# RRP7A Ribosomal RNA-processing protein 7 homolog A in Homo sapiens [Q9Y3A4] (entries 1 to 263 of 526)

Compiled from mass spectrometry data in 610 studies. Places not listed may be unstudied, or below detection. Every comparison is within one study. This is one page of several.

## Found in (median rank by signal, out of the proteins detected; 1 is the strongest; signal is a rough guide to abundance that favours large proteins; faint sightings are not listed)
- OV231 cells | no. 1100 of 7200 (1 study)
- T2 cells | no. 1000 of 4700 (1 study)
- 1321N1 cells | no. 1600 of 11000 (1 study)
- naive pluripotent stem cells | no. 1000 of 4300 (1 study)
- SEM cells | no. 1500 of 8100 (1 study)
- T-ALL cells | no. 1400 of 7500 (1 study)
- PEO1 cells | no. 1300 of 6300 (1 study)
- NCI-H929 cells | no. 1600 of 8500 (1 study)
- iPSC-derived neurons | no. 1600 of 6900 (3 studies, 1400 to 2100)
- JJN-3 cells | no. 1800 of 8400 (1 study)
- RC-K8 cells | no. 1800 of 7800 (1 study)
- HEK293T cells (Homo sapiens with Severe acute respiratory syndrome coronavirus 2) | no. 1500 of 5200 (1 study)
- A375R cells | no. 1500 of 5600 (1 study)
- cultured breast cell line | no. 1700 of 6900 (1 study)
- SK-MEL-2 cells | no. 1700 of 6600 (1 study)
- T cells | no. 1300 of 3900 (2 studies, 720 to 1900)
- 293T cells (Homo sapiens with Severe acute respiratory syndrome coronavirus 2) | no. 1900 of 7600 (1 study)
- MD55A3 cells | no. 1900 of 7700 (1 study)
- giant cell tumor of bone cells | no. 1800 of 7000 (1 study)
- HMC3 cells | no. 2000 of 8100 (2 studies, 1700 to 2300)
- SK-MEL-28 cells | no. 2400 of 11000 (1 study)
- SNU-C5 cells (Homo sapiens with Escherichia coli) | no. 2200 of 9100 (1 study)
- PSN1 cells | no. 2200 of 8900 (1 study)
- KCNR cells | no. 2200 of 8700 (1 study)
- HL-60 cells | no. 1800 of 5700 (3 studies, 1200 to 2200)
- MOLT-4 cells | no. 1800 of 6100 (1 study)
- KMS-34 cells | no. 1600 of 4700 (1 study)
- N/TERT-1 keratinocytes | no. 2000 of 6900 (1 study)
- PLB-985 cells | no. 1900 of 5900 (1 study)
- SNU-C5 cells | no. 2200 of 8000 (1 study)
- A431 cells | no. 2200 of 8000 (2 studies, 1700 to 2800)
- C1R cells | no. 1200 of 2200 (1 study)
- D283 Med cells | no. 2400 of 9600 (1 study)
- RD cells | no. 2200 of 7700 (2 studies, 1800 to 2500)
- LUHMES cells | no. 1700 of 4700 (2 studies, 1400 to 2100)
- MOLM-13 cells | no. 2200 of 7600 (2 studies, 2000 to 2400)
- TIG-3 cells | no. 2100 of 6700 (1 study)
- BLM cells | no. 2200 of 7700 (1 study)
- BT40 cells | no. 1700 of 4600 (1 study)
- trophectoderm-like cells | no. 2400 of 8600 (1 study)
- glioma stem cells | no. 2200 of 7000 (3 studies, 2200 to 4900)
- K029A cells | no. 2100 of 6600 (1 study)
- osteosarcoma cells | no. 2200 of 7100 (1 study)
- 143B cells | no. 1800 of 4500 (1 study)
- 293T cells | no. 1900 of 5400 (2 studies, 1900 to 2000)
- ERα-CALUX cells | no. 1800 of 4700 (1 study)
- embryonic stem cells | no. 2200 of 7200 (5 studies, 1400 to 3500)
- NB4 cells | no. 2100 of 6000 (1 study)
- OV81.2 cells | no. 2300 of 7200 (1 study)
- Huh7 cells (Homo sapiens with MERS coronavirus) | no. 2200 of 6900 (1 study)
- RKO cells | no. 2000 of 5600 (6 studies, 1600 to 3000)
- A549-ACE2 cells (Homo sapiens with Severe acute respiratory syndrome coronavirus 2) | no. 2000 of 5700 (3 studies, 2000 to 4100)
- SK-N-BE(2) cells | no. 2000 of 5600 (1 study)
- SK-MEL-147 cells | no. 2400 of 8000 (1 study)
- induced pluripotent stem cells | no. 2400 of 7700 (16 studies, middle half 2200 to 3000)
- A549-ACE2 cells (Homo sapiens with Severe acute respiratory syndrome-related coronavirus) | no. 2100 of 5700 (1 study)
- A549-ACE2 cells | no. 2100 of 5700 (3 studies, 1900 to 4000)
- SD-1 cells | no. 2100 of 5700 (1 study)
- KG-1 cells | no. 2200 of 6000 (1 study)
- urothelial cells | no. 2400 of 7500 (1 study)
- Huh7 cells (Homo sapiens with Severe acute respiratory syndrome coronavirus 2) | no. 2200 of 5900 (2 studies, 1800 to 2500)
- HT-1080 cells | no. 2000 of 5000 (5 studies, 1400 to 2900)
- Huh7 cells | no. 2500 of 7500 (8 studies, middle half 2100 to 2800)
- SIG-M5 cells | no. 2200 of 5800 (1 study)
- Caco-2 cells | no. 2200 of 5900 (2 studies, 2000 to 2500)
- RD cells (Homo sapiens with Enterovirus A71) | no. 1500 of 2600 (1 study)
- skeletal muscle fibers | no. 1400 of 2400 (1 study)
- bone marrow mesenchymal stem cells | no. 2400 of 7100 (1 study)
- iPSC-derived cardiac cells | no. 2400 of 6800 (1 study)
- SKM-1 cells | no. 2300 of 6000 (1 study)
- pluripotent stem cells | no. 2200 of 5600 (1 study)
- HaCaT cells | no. 2500 of 7100 (4 studies, 1700 to 4100)
- LS180 cells | no. 3100 of 11000 (1 study)
- MV4-11 cells | no. 2400 of 6300 (6 studies, 1900 to 5100)
- Hs 578T cells | no. 2200 of 5600 (2 studies, 2100 to 2300)
- 1BR3-hTERT cells | no. 2600 of 7400 (1 study)
- iPSC-derived midbrain progenitor cells | no. 2500 of 6700 (1 study)
- MAST109 cells | no. 2800 of 8700 (1 study)
- SU.86.86 cells | no. 2700 of 7900 (1 study)
- HPNE cells | no. 2100 of 4900 (1 study)
- KM12 cells | no. 2200 of 5500 (2 studies, 1800 to 2700)
- PL-21 cells | no. 2300 of 5700 (1 study)
- OVCAR-3 cells | no. 2800 of 8700 (2 studies, 1700 to 4000)
- MelJuSo cells | no. 2200 of 5000 (2 studies, 1800 to 2500)
- DLD-1 cells | no. 2900 of 8900 (3 studies, 2400 to 4100)
- KG-1a cells | no. 2400 of 6000 (1 study)
- cancer cell lines | no. 2500 of 6900 (2 studies, 1500 to 3600)
- Calu-3 cells | no. 2600 of 7400 (2 studies, 2100 to 3200)
- EOL-1 cells | no. 2300 of 5900 (1 study)
- EBC-1 cells | no. 2600 of 7100 (1 study)
- U-87 MG cells | no. 2700 of 7900 (2 studies, 2200 to 3200)
- urothelial cells (Homo sapiens with BK polyomavirus) | no. 2700 of 7500 (1 study)
- HEL92.1.7 cells | no. 2400 of 5800 (1 study)
- prostate tumor orthograft (Homo sapiens with Mus musculus) | no. 1700 of 3000 (1 study)
- HD-MB03 cells | no. 2100 of 4300 (2 studies, 1700 to 2400)
- A375 cells | no. 2400 of 6000 (12 studies, middle half 2100 to 2800)
- A549 cells (Homo sapiens with Simian adenovirus Y25 with Severe acute respiratory syndrome coronavirus 2) | no. 2500 of 6400 (1 study)
- UM-UC-3 cells | no. 2300 of 5200 (1 study)
- RCC4 cells | no. 2500 of 6300 (1 study)
- T-REx-293 cells | no. 2700 of 7100 (2 studies, 2200 to 3100)
- lentoid bodies | no. 2900 of 8700 (1 study)
- LNCaP cells | no. 2500 of 6400 (4 studies, 2000 to 2900)
- IMR-32 cells | no. 1800 of 3200 (1 study)
- QBI-293 cells | no. 2700 of 7000 (1 study)
- HEK293 cells | no. 2600 of 6900 (33 studies, middle half 2100 to 3200)
- pancreatic cancer cells | no. 2500 of 6300 (3 studies, 1200 to 3800)
- BE(2)-C cells | no. 2700 of 7400 (1 study)
- MEL202 R625G-DEG cells | no. 2900 of 7900 (1 study)
- AML cells | no. 2500 of 6000 (3 studies, 1800 to 3300)
- SK-N-BE(2) cells (Homo sapiens with Human alphaherpesvirus 3) | no. 2400 of 5600 (1 study)
- RS4;11 cells | no. 2500 of 5800 (1 study)
- iPSC-derived myoblasts | no. 2400 of 5700 (1 study)
- leukemic stem/progenitor cells | no. 2900 of 7800 (1 study)
- MM6 cells | no. 2500 of 5900 (1 study)
- NCI-H1975 cells | no. 2900 of 7900 (1 study)
- Ramos cells | no. 2400 of 5500 (4 studies, 2200 to 4300)
- SUM159PT cells | no. 2400 of 5600 (5 studies, 1900 to 3100)
- HaCaT cells (Homo sapiens with Human alphaherpesvirus 1) | no. 2500 of 5800 (1 study)
- ME-1 cells | no. 2500 of 5800 (1 study)
- HepG2 cells | no. 2800 of 7200 (15 studies, middle half 2300 to 3000)
- NALM-6 cells | no. 2900 of 8100 (1 study)
- CD4+ T cells | no. 2900 of 7700 (2 studies, 1700 to 4000)
- JeKo-1 cells | no. 2400 of 5500 (1 study)
- colon cancer cells | no. 2600 of 6100 (1 study)
- mobilized peripheral blood CD34+ cells | no. 3000 of 8300 (1 study)
- MEG-01 cells | no. 2800 of 7300 (2 studies)
- RH36 cells | no. 2200 of 4300 (1 study)
- Kasumi-1 cells | no. 2400 of 5200 (2 studies, 2300 to 2500)
- Patu-T cells | no. 1800 of 2800 (1 study)
- NCI-H2030 cells | no. 2500 of 5600 (2 studies, 2300 to 2700)
- pancreatic cancer cell lines | no. 2000 of 3500 (1 study)
- GP2d cells | no. 2600 of 6200 (1 study)
- MCF7 cells | no. 2800 of 6900 (13 studies, middle half 2500 to 3200)
- renal proximal tubular epithelial cells | no. 2900 of 7500 (1 study)
- U2OS cells | no. 2700 of 6600 (11 studies, middle half 2500 to 3500)
- renal proximal tubular epithelial cells (Homo sapiens with BK polyomavirus) | no. 2900 of 7500 (1 study)
- foreskin fibroblasts | no. 3200 of 9000 (1 study)
- Jurkat cells | no. 2700 of 6500 (11 studies, middle half 2400 to 3500)
- KYSE-270 cells | no. 3100 of 8300 (1 study)
- U937 cells | no. 2600 of 5800 (5 studies, 1400 to 4700)
- Mast97 cells | no. 3200 of 8700 (1 study)
- OCI-AML2 cells | no. 2500 of 5200 (2 studies, 2400 to 2500)
- PC-3 and PC-3M cells | no. 1800 of 2600 (1 study)
- MCF10A cells | no. 2900 of 7200 (5 studies, 2600 to 4200)
- SK-N-BE(2)-C cells | no. 2400 of 4700 (1 study)
- A549 cells | no. 2700 of 6300 (19 studies, middle half 2400 to 3600)
- embryoid bodies | no. 2400 of 4700 (1 study)
- MRC-5 cells (Homo sapiens with Simian adenovirus Y25 with Severe acute respiratory syndrome coronavirus 2) | no. 2600 of 5900 (1 study)
- RPMI-8226 cells | no. 2700 of 6200 (2 studies)
- prostate cancer cells | no. 3100 of 8400 (2 studies, 2500 to 3800)
- DAOY cells | no. 2900 of 7000 (1 study)
- MDA-MB-468 cells | no. 2900 of 6700 (3 studies, 2600 to 4400)
- LS174T cells | no. 2700 of 6000 (1 study)
- SKOV3-IP1 cells | no. 2800 of 6300 (1 study)
- H4 cells | no. 2500 of 5100 (1 study)
- HCT116 cells | no. 2700 of 6000 (23 studies, middle half 2400 to 3100)
- imBMEP-A cells | no. 2100 of 3500 (1 study)
- ovarian clear cell carcinoma cells | no. 2800 of 6100 (1 study)
- SW480 cells | no. 2900 of 6900 (7 studies, 1500 to 4400)
- SK-N-SH cells (Homo sapiens with Severe acute respiratory syndrome coronavirus 2) | no. 2400 of 4600 (1 study)
- THP-1 cells (Homo sapiens with Semliki Forest virus) | no. 2500 of 4900 (1 study)
- NCI-H292 cells | no. 2700 of 6000 (1 study)
- OCI-AML5 cells | no. 2700 of 5900 (1 study)
- HMy2.C1R cells | no. 3100 of 7700 (1 study)
- A549 cells (Homo sapiens with Influenza A virus) | no. 3000 of 7100 (4 studies, 2100 to 4000)
- VCaP cells | no. 2800 of 6300 (2 studies, 2600 to 3000)
- SF188 cells | no. 1900 of 2800 (1 study)
- HLE-B3 cells | no. 2400 of 4600 (1 study)
- AC16 cells (Homo sapiens with Severe acute respiratory syndrome coronavirus 2) | no. 2400 of 4400 (1 study)
- iPSC-derived cardiomyocytes | no. 2900 of 6400 (4 studies, 2200 to 4400)
- iPS cells | no. 2200 of 3800 (4 studies, 1800 to 4400)
- OCI-AML3 cells | no. 2400 of 4300 (3 studies, 2000 to 2400)
- SK-HEP-1 cells | no. 2200 of 3600 (1 study)
- acute myeloid leukemia cells | no. 2400 of 4300 (1 study)
- A549 cells (Homo sapiens with Human adenovirus C serotype 5) | no. 2700 of 5600 (1 study)
- Caco-2 cells (Homo sapiens with Severe acute respiratory syndrome coronavirus 2) | no. 2600 of 5100 (4 studies, 1900 to 3100)
- Huh7 cells (Homo sapiens with SARS coronavirus) | no. 2900 of 6500 (1 study)
- CuFi-5 cells | no. 2200 of 3700 (1 study)
- HEK293T cells | no. 2800 of 5700 (28 studies, middle half 2000 to 3200)
- proximal tubular epithelial cells | no. 2900 of 6400 (1 study)
- OMM2.3 cells | no. 2100 of 3300 (1 study)
- OE33 cells | no. 2700 of 5500 (1 study)
- THP-1 cells | no. 2900 of 6100 (10 studies, middle half 2400 to 4000)
- fibroblasts (Homo sapiens with Human betaherpesvirus 5) | no. 3000 of 6900 (1 study)
- osteoblasts | no. 3100 of 7100 (1 study)
- 451Lu cells | no. 2300 of 4000 (1 study)
- SK-BR-3 cells | no. 2800 of 5600 (1 study)
- UT-7 cells | no. 2800 of 5900 (1 study)
- MIA PaCa-2 cells | no. 2900 of 6100 (9 studies, middle half 2300 to 2900)
- colorectal cancer organoids | no. 2900 of 6300 (2 studies, 2100 to 3800)
- K562 cells | no. 2900 of 6200 (17 studies, middle half 2600 to 3500)
- luminal progenitor cells | no. 2800 of 5800 (1 study)
- WPMY-1 cells | no. 2100 of 3100 (1 study)
- cultured cancer cells | no. 3400 of 8300 (1 study)
- C3A cells | no. 2200 of 3400 (1 study)
- ACHN cells | no. 2200 of 3400 (1 study)
- MDA-MB-231 cells | no. 2900 of 5800 (16 studies, middle half 2600 to 3200)
- LPS141 cells | no. 3100 of 6600 (1 study)
- blastocyst | no. 2900 of 5800 (1 study)
- HEL cells | no. 2800 of 5500 (1 study)
- HFFF2 cells (Homo sapiens with Human betaherpesvirus 5) | no. 3100 of 6800 (1 study)
- NB1 cells | no. 3500 of 8300 (2 studies, 2900 to 4100)
- SeAx cells | no. 2200 of 3500 (1 study)
- HUVEC-CS cells | no. 2900 of 5900 (1 study)
- HFFF-TERT fibroblasts (Homo sapiens with Human betaherpesvirus 5) | no. 3200 of 7000 (2 studies, 2800 to 3600)
- Caki-1 cells | no. 2200 of 3400 (1 study)
- A2780 cells | no. 3300 of 7600 (2 studies, 3100 to 3500)
- HT-29 cells | no. 3500 of 8300 (4 studies, 2400 to 4100)
- SW620 cells | no. 3200 of 6800 (3 studies, 2700 to 4200)
- bladder cancer cell lines | no. 2700 of 4900 (1 study)
- PC-3 cells | no. 3300 of 7200 (6 studies, 2800 to 3800)
- LS1034 cells | no. 3400 of 7900 (1 study)
- MRC-5 cells | no. 3000 of 5900 (1 study)
- Calu-3 cells (Homo sapiens with Severe acute respiratory syndrome coronavirus 2) | no. 3300 of 7400 (3 studies, 2500 to 3700)
- Ewing sarcoma xenograft tumors (Homo sapiens with Mus musculus) | no. 2900 of 5600 (1 study)
- BT-474 cells | no. 3400 of 7700 (2 studies, 3100 to 3700)
- Mono-Mac-6 cells | no. 3000 of 6000 (1 study)
- ML-2 cells | no. 3000 of 5800 (1 study)
- gastric cancer cell lines | no. 3400 of 7500 (1 study)
- OCI-Ly1 cells | no. 3500 of 7900 (1 study)
- OKF6/TERT1 cells | no. 2500 of 4100 (1 study)
- Hep3B2.1-7 cells | no. 3200 of 6600 (1 study)
- HepAD38 cells | no. 2600 of 4400 (1 study)
- lung microvascular endothelial cells | no. 2700 of 4600 (1 study)
- fibroblasts | no. 3300 of 7000 (4 studies, 2900 to 4600)
- SNU-423 cells | no. 3200 of 6600 (1 study)
- A431/CCKBR cells | no. 2400 of 3500 (1 study)
- MDA-MB-231-LM2 cells | no. 3000 of 5600 (1 study)
- trophoblast stem cells | no. 2600 of 4400 (1 study)
- BxPC-3 cells | no. 2300 of 3400 (2 studies)
- RPE-1 cells | no. 2700 of 4600 (1 study)
- SW1990 cells | no. 3300 of 7000 (1 study)
- neural progenitor cells | no. 3500 of 7500 (2 studies, 2400 to 4500)
- Merkel cell carcinoma xenograft tumor (Homo sapiens with Mus musculus) | no. 4100 of 11000 (1 study)
- HBEC3-KT cells | no. 2700 of 4600 (1 study)
- LP-1 cells | no. 3600 of 8100 (1 study)
- glioblastoma stem cells | no. 2400 of 3400 (1 study)
- A549 cells (Homo sapiens with Severe acute respiratory syndrome coronavirus 2) | no. 2700 of 4500 (3 studies, 2400 to 4300)
- T24 cells | no. 3600 of 7700 (2 studies, 3100 to 4100)
- naive T cells | no. 3000 of 5400 (1 study)
- GAMG cells | no. 3400 of 7000 (2 studies, 3300 to 3500)
- BeWo b30 cells | no. 2600 of 4000 (1 study)
- activated CD4+ T cells | no. 2400 of 3400 (1 study)
- AML blasts | no. 3100 of 5800 (2 studies, 3100 to 3200)
- HAP1 cells | no. 3500 of 7100 (9 studies, middle half 2500 to 3800)
- 22Rv1 cells | no. 3200 of 6000 (5 studies, 2700 to 3300)
- peripheral blood leukemia cells | no. 3100 of 5600 (3 studies, 2900 to 3500)
- fibroblasts (Homo sapiens with human cytomegalovirus) | no. 3300 of 6600 (1 study)
- HPAF-II cells | no. 2900 of 4900 (1 study)
- HPAC cells | no. 3200 of 6100 (1 study)
- LNCaP AI cells | no. 3400 of 6700 (1 study)
- SET-2 cells | no. 3200 of 5900 (1 study)
- DU145 cells | no. 3300 of 6200 (2 studies, 3100 to 3400)
- HEK293 Flp-In cells | no. 3800 of 8400 (1 study)
- BT-20 cells | no. 3700 of 8100 (1 study)
- EGI-1 cells | no. 3200 of 5800 (1 study)
- dermal microvascular endothelial cells | no. 3400 of 6700 (2 studies, 3300 to 3500)
- CD34+ bone marrow cells | no. 2700 of 4100 (1 study)
- Huh7 xenograft tumor (Homo sapiens with Mus musculus) | no. 2800 of 4400 (1 study)
- A-498 cells | no. 3600 of 7400 (1 study)
- CD34+ hematopoietic stem/progenitor cells | no. 3500 of 7000 (1 study)
- hTERT RPE-1 cells | no. 3600 of 7100 (3 studies, 1400 to 3800)
- CD4+CCR6+ T cells | no. 3000 of 5000 (1 study)